# Complex III inhibition in human 143B cells expressing yeast URA1: polar metabolite changes

Human 143B osteosarcoma cells expressing yeast URA1 were treated for 24 hours with the complex III inhibitors antimycin A and myxothiazol and compared with vehicle-treated cells of the same line. URA1 is a cytosolic dihydroorotate dehydrogenase that reduces fumarate to succinate instead of passing electrons to ubiquinone. It can therefore keep pyrimidine synthesis going when mitochondrial electron transport is blocked. Polar metabolites were measured by HILIC liquid chromatography–mass spectrometry.

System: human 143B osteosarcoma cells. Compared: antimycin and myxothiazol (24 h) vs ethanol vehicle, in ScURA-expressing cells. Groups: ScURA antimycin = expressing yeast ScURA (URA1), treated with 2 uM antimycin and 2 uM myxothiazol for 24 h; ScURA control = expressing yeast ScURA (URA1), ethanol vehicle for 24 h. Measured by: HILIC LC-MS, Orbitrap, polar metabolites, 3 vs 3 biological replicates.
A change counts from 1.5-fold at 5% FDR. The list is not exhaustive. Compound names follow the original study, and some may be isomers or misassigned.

Of 142 compounds tested, 15 were higher and 14 lower in “ScURA antimycin” than in “ScURA control”.

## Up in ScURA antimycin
name,fold_change,replicates_agreeing
CAR 4:0;3OH,25×,3/3
Succinic acid,21×,3/3
Saccharopine,21×,3/3
Carbamoylaspartic acid,12×,3/3
2-Hydroxyglutaric acid,4.2×,3/3
UMP,3.3×,3/3
Itaconic acid,3×,3/3
N-Acetylaspartylglutamic acid,2.5×,3/3
Lactic acid,2.2×,3/3
IMP,2×,3/3
CAR 3:0;2Me,1.8×,3/3
Deoxycytidine,1.6×,3/3
CDP-ethanolamine,1.5×,3/3
CAR 2:0,1.5×,3/3
Dihydroxyacetone phosphate or Glyceraldehyde phosphate,1.5×,3/3

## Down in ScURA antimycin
compound,fold_change,replicates_agreeing
Aspartic acid,4.3×,3/3
trans-Aconitic acid (tentative),3.8×,3/3
Betaine,3.1×,3/3
Proline,2.6×,3/3
CAR 5:0,2.5×,3/3
Malic acid,2.4×,3/3
Citric acid,2.4×,3/3
N-Acetylaspartic acid,1.9×,3/3
Phosphoserine,1.9×,3/3
Trigonelline,1.9×,3/3
S-(2-Succinyl)glutathione,1.6×,3/3
Erythronic acid (tentative),1.6×,3/3
CAR 3:0,1.6×,3/3
UDP-glucuronic acid,1.5×,3/3

UMP and IMP rise rather than fall under respiratory block, consistent with the yeast enzyme sustaining nucleotide synthesis, although carbamoylaspartate still accumulates. Succinate rises strongly. Aspartate, citrate and malate fall, as expected when the electron transport chain is inhibited.